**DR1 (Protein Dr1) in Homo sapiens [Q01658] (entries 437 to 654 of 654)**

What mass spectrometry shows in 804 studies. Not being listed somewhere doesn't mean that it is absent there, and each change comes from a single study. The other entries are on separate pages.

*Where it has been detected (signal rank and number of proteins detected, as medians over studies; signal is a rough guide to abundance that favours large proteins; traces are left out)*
- mammary epithelial and breast cancer cell lines: #2800 of 4300 (1 study)
- stem cell-derived cardiomyocyte aggregates: #2700 of 4000 (1 study)
- bone marrow mesenchymal stem cells: #3600 of 7100 (1 study)
- MRC-5 cells: #3000 of 4700 (2 studies, 1900 to 4000)
- Caco-2 cells (Homo sapiens with Severe acute respiratory syndrome coronavirus 2): #3000 of 4900 (3 studies, 2400 to 4100)
- GSC456 glioblastoma stem cells: #3600 of 7000 (1 study)
- RCC4 cells: #3500 of 6300 (1 study)
- HFFF2 cells: #3600 of 6700 (1 study)
- liver: #3700 of 7000 (3 studies, 3100 to 5100)
- A549 cells (Homo sapiens with Human adenovirus C serotype 5): #3300 of 5600 (1 study)
- pancreatic neuroendocrine neoplasm: #3700 of 7000 (1 study)
- mammary xenograft tumor (Homo sapiens with Mus musculus): #3900 of 8100 (1 study)
- Calu-3 cells (Homo sapiens with Severe acute respiratory syndrome coronavirus 2): #3800 of 7400 (3 studies, 1300 to 5000)
- iPSC-derived astrocytes: #3700 of 6900 (2 studies, 2800 to 4500)
- A549 cells (Homo sapiens with Severe acute respiratory syndrome coronavirus 2): #3400 of 6000 (2 studies, 2400 to 4400)
- CaOV3 cells: #3100 of 5000 (1 study)
- myocardium: #3400 of 6000 (1 study)
- Burkitt lymphoma tumor: #3100 of 4900 (1 study)
- HSMM-C3 cells: #2900 of 4100 (1 study)
- Ishikawa cells: #3700 of 6800 (1 study)
- A673 cells: #3400 of 5900 (2 studies, 3100 to 3800)
- organotypic epidermis: #3700 of 6700 (1 study)
- IGROV1 cells: #3200 of 5200 (1 study)
- AsPC-1 cells: #3700 of 6700 (1 study)
- A549-ACE2 cells (Homo sapiens with Severe acute respiratory syndrome coronavirus 2): #3200 of 5200 (3 studies, 2000 to 4100)
- pelvis bone marrow: #3400 of 5500 (1 study)
- jejunal enterocytes: #3600 of 6200 (1 study)
- gastric cancer cell lines: #4000 of 7500 (1 study)
- osteoblasts: #3900 of 7100 (1 study)
- MCF7 and T47D cells: #4000 of 7400 (1 study)
- A-498 cells: #4000 of 7400 (1 study)
- OVCAR-3 cells: #4300 of 8700 (2 studies, 3800 to 4800)
- HPAC cells: #3600 of 6100 (1 study)
- A549-ACE2 cells (Homo sapiens with Severe acute respiratory syndrome-related coronavirus): #3200 of 4800 (1 study)
- Huh7 cells (Homo sapiens with Severe acute respiratory syndrome coronavirus 2): #4000 of 7600 (1 study)
- SNU-423 cells: #3800 of 6600 (1 study)
- enteroids: #3700 of 6300 (1 study)
- left atrium: #3400 of 5300 (1 study)
- iPSC-derived microglia: #3900 of 6700 (2 studies, 3800 to 4000)
- Caco-2 cells: #4100 of 7400 (1 study)
- right atrium: #3400 of 5200 (2 studies, 3400 to 3500)
- HFFF2 cells (Homo sapiens with Human betaherpesvirus 5): #3900 of 6800 (1 study)
- RC-K8 cells: #4200 of 7800 (1 study)
- ovarian clear cell carcinoma cells: #3700 of 6100 (1 study)
- pericytes (Homo sapiens with Severe acute respiratory syndrome coronavirus 2): #3800 of 6500 (1 study)
- proximal tubular epithelial cells: #3800 of 6400 (1 study)
- OE33 cells: #3500 of 5500 (1 study)
- patient-derived tumoroids: #3900 of 6600 (1 study)
- LS180 cells: #5000 of 11000 (1 study)
- NCI-H1568 cells: #4100 of 7200 (1 study)
- skin tumor: #3900 of 6500 (1 study)
- iPSC-derived cardiac cells: #4100 of 6800 (1 study)
- pericytes (Homo sapiens with Human immunodeficiency virus 1 with Severe acute respiratory syndrome coronavirus 2): #4000 of 6500 (1 study)
- HFF-1 cells (Homo sapiens with Human betaherpesvirus 5): #3500 of 5100 (1 study)
- ARPE-19 cells: #4600 of 8300 (1 study)
- TEX cells: #4100 of 6800 (1 study)
- cervical squamous cell carcinoma cells: #4000 of 6300 (1 study)
- iPSC-derived neural cells: #4600 of 8300 (1 study)
- Hep3B2.1-7 cells: #4100 of 6600 (1 study)
- LNCaP AI cells: #4200 of 6700 (1 study)
- left ventricle: #4000 of 6100 (2 studies, 3400 to 4500)
- cortical organoids: #3800 of 5500 (2 studies, 3400 to 4200)
- tumor: #4000 of 6200 (1 study)
- K029A cells: #4100 of 6300 (1 study)
- kidney tubular epithelial cells: #5000 of 9200 (1 study)
- OV81.2 cells: #4400 of 7200 (1 study)
- MRC-5 cells (Homo sapiens with Simian adenovirus Y25 with Severe acute respiratory syndrome coronavirus 2): #4000 of 5900 (1 study)
- cancer cell lines: #4300 of 6600 (1 study)
- Huh7 cells (Homo sapiens with MERS coronavirus): #4400 of 6900 (1 study)
- metastatic pancreatic ductal adenocarcinoma tumor: #4500 of 7000 (1 study)
- TIG-3 cells: #4400 of 6700 (1 study)
- pericytes: #4300 of 6500 (1 study)
- prefrontal cortex: #5000 of 8500 (1 study)
- colorectal cancer organoids: #4300 of 6200 (1 study)
- liver sinusoidal endothelial cells: #4600 of 6800 (1 study)
- placenta barrier model: #4700 of 7200 (1 study)
- kidney tubulointerstitium: #4600 of 6800 (1 study)
- NCI-H929 cells: #5500 of 8500 (1 study)
- LS1034 cells: #5300 of 7900 (1 study)

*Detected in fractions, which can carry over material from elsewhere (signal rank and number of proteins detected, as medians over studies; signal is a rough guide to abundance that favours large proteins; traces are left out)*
- BEAS-2B cells, nucleus: #420 of 3600 (1 study)
- MDA-MB-231 cells, cytosol: #650 of 4200 (1 study)
- MDA-MB-231 cells, membranes: #740 of 4300 (1 study)
- BEAS-2B cells, cytoplasm: #780 of 3800 (1 study)
- naive pluripotent stem cells, chromatin: #1100 of 5600 (1 study)
- SU-DHL-5 cells, chromatin: #920 of 3400 (1 study)
- HEK293 cells, nucleoplasm: #1000 of 4000 (1 study)
- neuroblastoma xenograft, plasma membrane: #1100 of 4500 (1 study)
- IMR-5 cells, plasma membrane: #1100 of 4500 (1 study)
- NGP cells, plasma membrane: #1300 of 5500 (1 study)
- MDA-MB-231 cells, nucleus: #1200 of 4600 (1 study)
- HEK293F cells, cytoplasm: #1400 of 5700 (1 study)
- U2OS cells, chromatin: #1300 of 4400 (2 studies, 910 to 1600)
- HEK293F cells, nucleus: #1400 of 5100 (1 study)
- BLaER1 cells, chromatin: #1400 of 4800 (1 study)

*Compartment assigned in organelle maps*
- cytosol (UniProt gives nucleus): U2OS cells, SGBS preadipocytes, CFBE41o- cells, A549 cells
- nucleus: NCI-H1568 cells, NCI-H1975 cells, NCI-H2009 cells

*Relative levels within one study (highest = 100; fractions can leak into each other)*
- haematopoietic and lymphoid cancer cell lines 100, prostate cancer cell lines 63, bone cancer cell lines 53, stomach cancer cell lines 53, down to biliary tract cancer cell lines 23
- HCC1937 cells 100, HCC70 cells 92, BT-549 cells 84, HCC1954 cells 82, down to MCF7 cells 57
- HCC38 cells 100, MDA-MB-157 cells 81, SUM149PT cells 77, HCC1143 cells 71, down to MCF7 cells 46
- cortical neurons 100, neural progenitor cells 98, induced pluripotent stem cells 36
- KG-1a cells 100, KG-1 cells 68, UT-7 cells 67, HEL92.1.7 cells 65, down to MM6 cells 23
- RPMI-7951 cells 100, A375 cells 63, SK-MEL-1 cells 50, SK-MEL-3 cells 45, down to SH-4 cells 36
- COR-L24 cells 100, KYSE-270 cells 77, SU.86.86 cells 73, TT cells 41
- SNU-387 cells 100, PH5CH hepatocytes 64, HLE cells 60, HLF cells 36, down to HuH-6 cells 20
- A431 cells 100, LPS141 cells 48, BLM cells 38, Jurkat cells 38, down to NCI-H2030 cells 18
- SNU-387 cells 100, PH5CM-LTb1 cells 95, PH5CH-LTm cells 88, PH5CH cells 64, down to Huh-6 cells 21
- NCI-H23 cells culture medium 100, NCI-H1437 cells culture medium 66, NCI-H1975 cells culture medium 38
- fractions of neural stem cells: nucleus 100, whole 40, cytosol 33

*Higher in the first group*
- 24 h after induction vs uninduced, both DMSO vehicle [chromatin fraction of human BLaER1 cells]: 1.5x (n=3)
- CHIR99021 vs untreated [concentrated conditioned medium of human bone marrow-derived multipotent stromal cells cultured in serum-free medium]: 1.5x (n=4)
- CHIR99021 plus IFN-gamma vs untreated [concentrated conditioned medium of human bone marrow-derived multipotent stromal cells cultured in serum-free medium]: 1.6x (n=4)
- SARS-CoV-2 infection (24 h) vs mock [human Calu-3 cells]: 1.6x (n=3)
- day 43 vs day 0 of differentiation [human cerebral organoids derived from stem cells]: 1.5x (n=4)
- day 70 vs day 0 of differentiation [human cerebral organoids derived from stem cells]: 1.5x (n=4)
- day 120 vs day 0 of differentiation [human cerebral organoids derived from stem cells]: 1.4x (n=4)
- colorectal cancer tumor vs adjacent normal tissue [colon tissue from colorectal cancer patients]: 2.2x (n=45)
- inflamed Crohn's disease vs non-IBD control [colon mucosa from surgical resections of humans]: 1.6x (n=8)
- 14 days of differentiation (PBS) vs undifferentiated [human neural stem cells differentiated in culture for 14 days vs human neural stem cells in culture]: 2x (n=3)
- neoplastic parenchyma vs histologically healthy acinar parenchyma [microdissected parenchymal regions of pancreas from pancreatic ductal adenocarcinoma patients]: 2.5x (n=9)
- STIL vs FOXJ1-negative epithelium [laser-microdissected epithelial cells from human fallopian tube lesions and high-grade serous carcinoma]: 1.6x (n=8)
- 5 µM FRB56 vs untreated [patient-derived GNS166 glioma stem cells cultured as adherent neural stem cell cultures]: 1.9x (n=4)
- MRPS31 knockout vs wild type [human HEK293 cells]: 1.8x (n=4)
- hypoxia (1% O2, 1 week) vs normoxia (21% O2) [human HEK293 wild-type cells]: 1.6x (n=3)
- chronic heat stress 39 °C for 4 days vs 37 °C, Hsp90β knockout [human HEK293T cells]: 1.6x (n=3)
- HNF4A DNA-binding domain deletion vs wild type, at day 9 [hepatic progenitor cells (day 9 of differentiation) derived from human embryonic stem cells]: 1.5x (n=4)
- HNF4A DNA-binding domain deletion vs wild type, at day 16 [immature hepatocytes (day 16 of differentiation) derived from human embryonic stem cells]: 1.7x (n=4)
- day 8 vs day 0 of neuronal differentiation [H9 human embryonic stem cells differentiating into induced neurons by NGN2 induction]: 7.7x (n=2)
- day 10 vs day 0 of neuronal differentiation [H9 human embryonic stem cells differentiating into induced neurons by NGN2 induction]: 12x (n=2)
- day 12 vs day 0 of neuronal differentiation [H9 human embryonic stem cells differentiating into induced neurons by NGN2 induction]: 1.5x (n=2)
- iPSC 201B7 vs parental dermal fibroblasts [human induced pluripotent stem cells 201B7 vs human dermal fibroblasts HDF1388 in culture]: 2.4x (n=3)
- JC polyomavirus infection (day 14) vs mock infection [small extracellular vesicles from the supernatant of human iPSC-derived astrocytes]: 2.6x (n=4)
- JC polyomavirus infection (day 21) vs mock infection [small extracellular vesicles from the supernatant of human iPSC-derived astrocytes]: 3.2x (n=4)
- day 1 vs day 0 of doxycycline-induced NGN3 differentiation [human NGN3-inducible iPSC-derived neurons (NGN3m line) differentiated in culture]: 2x (n=3)
- day 3 vs day 0 of doxycycline-induced NGN3 differentiation [human NGN3-inducible iPSC-derived neurons (NGN3m line) differentiated in culture]: 2.6x (n=3)
- chronic BRAF-inhibitor resistant vs parental, both DMSO-treated [human K029A melanoma cells]: 1.4x (n=3)
- PMA vs untreated, in SNORD98-inactivated cells [human K562 cells with SNORD98 gene inactivated]: 1.6x (n=4)
- hepatocellular carcinoma tumor vs adjacent non-tumor tissue [liver tissue from patients with hepatocellular carcinoma]: 1.7x (n=124)
- lymphocyte-rich hepatocellular carcinoma vs adjacent normal tissue [formalin-fixed paraffin-embedded liver tissue from patients with hepatocellular carcinoma]: 2.7x (n=13)
- formalin-fixed paraffin-embedded vs fresh frozen preservation [WHO grade I meningioma tumour tissue from patients]: 1.9x (n=8)
- TGF-beta (24 h) vs unstimulated [human NCI-H1975 lung carcinoma cells]: quantified only in H1975 TGF-beta (n=3)
- neural progenitor cells vs pluripotent stem cells [neural progenitor cells differentiated from human induced pluripotent stem cells vs human induced pluripotent stem cells]: 2.3x (n=6)
- 5 uM brequinar (7 days) vs DMSO [human PaTu-8902 pancreatic cancer cells]: 2.1x (n=3)
- 10 µM TCBPA vs DMSO (8 days) [in vitro differentiated human SGBS adipocytes]: quantified only in TCBPA 10 µM 8d (n=4)
- 10 µM TCBPS vs DMSO (8 days) [in vitro differentiated human SGBS adipocytes]: quantified only in TCBPS 10 µM 8d (n=4)
- 2 days after wounding vs 1 day after wounding [full-thickness skin biopsies from leg wounds of healthy older adults]: 1.4x (n=14)
- 7 days after wounding vs 1 day after wounding [full-thickness skin biopsies from leg wounds of healthy older adults]: 1.4x (n=14)
- H2O2 (60 min) vs untreated [chromatin fraction of human U2OS cells]: 1.6x (n=4)
- IFN-γ (24 h) vs untreated control at 24 h [human U-2 OS osteosarcoma cells]: 1.9x (n=3)
- reconditioning with whole blood vs decellularized [tissue-engineered human veins]: 1.6x (n=15)

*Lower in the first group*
- 6 Gy irradiation (48 h) vs untreated, in PBRM1 knockout cells [human 1BR3-hTERT immortalized fibroblasts]: 1.3x (n=2)
- dBET6-resistant vs parental [human A1847 ovarian cancer cells]: 1.7x (n=4)
- thalidomide-degrader-resistant vs parental [human A1847 ovarian cancer cells]: 1.6x (n=4)
- EBV infection (4 days) vs uninfected [primary B cells isolated from human peripheral blood and cultured]: 1.6x (n=3)
- EBV infection (7 days) vs uninfected [primary B cells isolated from human peripheral blood and cultured]: 1.4x (n=3)
- EBV infection (14 days) vs uninfected [primary B cells isolated from human peripheral blood and cultured]: 1.6x (n=3)
- EBV infection (28 days) vs uninfected [primary B cells isolated from human peripheral blood and cultured]: 1.8x (n=3)
- cortical organoids (BrainPhys medium) vs undifferentiated iPSCs [10-week cortical organoids differentiated from human induced pluripotent stem cells vs human induced pluripotent stem cells (UCLiOO017-A-1 line)]: 3.2x (n=3)
- WEHI-092 (10 µM, 6 h) vs DMSO [human DLD-1 colorectal cancer cells]: 1.6x (n=5)
- WEHI-092 (6 h) vs DMSO [human DLD-1 colorectal adenocarcinoma cells]: 1.6x (n=5)
- gefitinib-resistant HCC827/GR vs parental HCC827 [human HCC827 lung adenocarcinoma cells]: 1.8x (n=3)
- MG132 vs DMSO in cysteine-free medium [human HEK293T cells]: 1.6x (n=4)
- HCMV infection (72 h) vs mock, in wild-type cells [human HFF-1 foreskin fibroblasts]: 1.5x (n=4)
- miR-940 overexpression vs control pre-miR transfection [human HT-1080 fibrosarcoma cells]: 2.2x (n=4)
- 25 µM mitragynine (24 h) vs DMSO vehicle [human HT-29 colorectal adenocarcinoma cells]: quantified only in vehicle control (n=5)
- ionizing radiation-induced senescence vs proliferating cells [human hTERT RPE-1 retinal pigment epithelial cells]: 1.8x (n=4)
- serum starvation (0.01% FBS, 1 day) vs complete medium [proliferative early-passage human IMR90 lung fibroblasts]: 2.2x (n=3)
- day 1 vs day 0 of neuronal differentiation [H9 human embryonic stem cells differentiating into induced neurons by NGN2 induction]: 1.5x (n=2)
- day 2 vs day 0 of neuronal differentiation [H9 human embryonic stem cells differentiating into induced neurons by NGN2 induction]: 1.4x (n=2)
- day 4 vs day 0 of neuronal differentiation [H9 human embryonic stem cells differentiating into induced neurons by NGN2 induction]: 1.8x (n=2)
- day 6 vs day 0 of neuronal differentiation [H9 human embryonic stem cells differentiating into induced neurons by NGN2 induction]: 1.6x (n=2)
- ATG12 knockout vs wild type [day-12 induced neurons derived from human H9 embryonic stem cells]: 1.5x (n=3)
- day 5 vs day 3 of doxycycline-induced NGN3 differentiation [human NGN3-inducible iPSC-derived neurons (NGN3m line) differentiated in culture]: 2.2x (n=3)
- H1N1 (MOI 5, 5 days) vs mock infection [human iPSC-derived (KOLF2.1J) neurons differentiated for 21 days]: 1.5x (n=3)
- day 11 of differentiation vs day 0 iPSCs [human Ff-I01 iPSCs differentiated into hepatocyte-like cells in 2D culture]: 1.5x (n=3)
- day 13 of differentiation vs day 0 iPSCs [human Ff-I01 iPSCs differentiated into hepatocyte-like cells in 2D culture]: 2x (n=3)
- day 17 of differentiation vs day 0 iPSCs [human Ff-I01 iPSCs differentiated into hepatocyte-like cells in 2D culture]: 4.3x (n=2)
- day 21 of differentiation vs day 0 iPSCs [human Ff-I01 iPSCs differentiated into hepatocyte-like cells in 2D culture]: 3.2x (n=3)
- basal-out suspension culture vs Matrigel culture, both in differentiation medium for 6 days [human jejunal enteroids derived from adult stem cells]: 2.5x (n=4)
- apical-out suspension culture vs Matrigel culture, both in differentiation medium for 6 days [human jejunal enteroids derived from adult stem cells]: 3.2x (n=4)
- M1 macrophages vs monocytes [monocyte-derived myeloid cells from healthy human blood donors vs monocytes from healthy human blood donors]: 1.9x (n=3)
- M2 macrophages vs monocytes [monocyte-derived myeloid cells from healthy human blood donors vs monocytes from healthy human blood donors]: 2.1x (n=3)
- cisplatin-resistant vs cisplatin-sensitive [human MDA-MB-231 triple-negative breast cancer cells]: 1.9x (n=3)
- cisplatin-resistant vs cisplatin-sensitive [human MDA-MB-231 triple-negative breast cancer cells]: 2x (n=3)
- palbociclib (7 days) vs DMSO, in serum-containing medium [human MDA-MB-231 breast cancer cells]: 2x (n=2)
- palbociclib (7 days) vs DMSO, serum-free medium for the last 24 h [human MDA-MB-231 breast cancer cells]: 1.6x (n=3)
- day 8 vs day 0 of neuronal induction, 2D culture [human ReNcell neural stem cells differentiated into neurons]: 1.3x (n=2)
- day 18 vs day 0 of neuronal induction, 2D culture [human ReNcell neural stem cells differentiated into neurons]: 1.6x (n=2)
- day 8 vs day 0 of neuronal induction, 3D culture [human ReNcell neural stem cells differentiated into neurons]: 1.8x (n=2)
- day 18 vs day 0 of neuronal induction, 3D culture [human ReNcell neural stem cells differentiated into neurons]: 2.7x (n=2)
- retinoic acid in 10% FBS for 6 days vs undifferentiated [human SH-SY5Y neuroblastoma cells]: 1.8x (n=3)
- GPX1 shRNA knockdown vs non-targeting control shRNA [human T-5H-FC#1 myxoid liposarcoma model cells transduced with lentiviral shRNA, grown as adherent monolayer cultures]: 2.1x (n=3)
- temozolomide for 6 days vs untreated [human U251 glioblastoma cells under continuous temozolomide treatment]: 1.8x (n=5)
- temozolomide for 10 days vs untreated [human U251 glioblastoma cells under continuous temozolomide treatment]: 1.5x (n=5)

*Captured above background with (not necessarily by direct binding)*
- IQGAP3 promoter region 1 DNA pull-down vs control pull-down [biotinylated DNA pull-downs from nuclear extracts of human glioblastoma stem cells]: 5.5x (n=2)
- IQGAP3 promoter region 2 DNA pull-down vs control pull-down [biotinylated DNA pull-downs from nuclear extracts of human glioblastoma stem cells]: 6.2x (n=2)
- anti-p62 immunoprecipitation vs IgG control, tetrasomy 5 cells with bafilomycin A1 [immunoprecipitates from human HCT116 colon carcinoma cells]: quantified only in 5/4 p62 BafA1 (n=4)
- EdU-biotin nascent DNA pull-down vs no biotin-azide control [nascent DNA iPOND pull-downs from human HCT116 cells]: quantified only in untreated (n=3)
- VPS72 antibody IP vs GFP antibody IP [native mononucleosome chromatin immunoprecipitates from human HEK293T cells]: quantified only in VPS72 IP (n=2)
- ARNTL pull-down vs IgG, cells in FBS [RIME pull-downs from human LNCaP prostate cancer cells]: 2.1x (n=4)
- double-stranded ISD vs single-stranded ISD DNA [nucleic acid affinity pull-downs from lysates of human THP-1 cells]: 41x (n=3)

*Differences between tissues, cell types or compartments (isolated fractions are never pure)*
- fibroblasts vs iPSCs [Homo sapiens]: 1.4x higher (n=3)
- microsomes vs cell lysate [human HEK293T cells expressing cleavable epitope-tagged SEC61b]: 1.9x lower (n=3)
- HepG2 cells vs PH5CH hepatocytes [Homo sapiens]: 3.1x lower (n=3)
- 100,000 g pellet vs 10,000 g pellet [extracellular vesicles from conditioned medium of human Jurkat cells]: 2x lower (n=3)
- CD44-negative GLAST-negative oligodendrocyte-like cells vs CD44-positive GLAST-positive astrocyte-like cells [sorted cells of the IDH1-mutant astrocytoma-derived line LGG275 after growth factor withdrawal]: 2.2x higher (n=3)
- nucleus vs whole cell input [human neural stem cells]: 2.4x higher (n=4)
- nucleus vs cytosol [human neural stem cells]: 3x higher (n=4)
- hSYN1::dTomato+ neurons vs SOX2::EGFP+ progenitors at day 60 [Homo sapiens]: 1.4x higher (n=3)
- PC3 vs 22RV1 cells, both vehicle controls in full medium [Homo sapiens]: 1.6x lower (n=2)
- RKO cells vs iPSCs [Homo sapiens]: 1.5x higher (n=3)
- SCC-25 cells vs HSC-6 cells [Homo sapiens]: 4.6x higher (n=3)

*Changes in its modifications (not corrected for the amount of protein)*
- K128 acetylation (Q01658): KANSL2 knockout vs wild type [human JJN3 multiple myeloma cells]: 1.3x higher (n=4)
- S105 phosphorylation (Q01658): 10% serum (10 min) vs untreated [human DLD-1 cells]: 30x higher (n=4)
- S105 phosphorylation (Q01658): okadaic acid vs untreated [human retinal pigment epithelial cells]: 1.5x higher (n=3)
- S105 phosphorylation (Q01658): SCF (8 min) vs untreated [human skin-derived mast cells cultured from skin]: quantified only in SCF 8 min (n=3)
- S106 phosphorylation (Q01658): 10% serum (10 min) vs untreated [human DLD-1 cells]: 1.8x higher (n=4)
- S106 phosphorylation (Q01658): 10% serum (10 min) vs untreated [human ML-1 cells]: 1.6x higher (n=4)
- S4 phosphorylation (Q01658): cisplatin for 24 h vs untreated, V5-CT45 cells [human OVCAR5 ovarian cancer cells]: quantified only in CT45 untreated (n=4)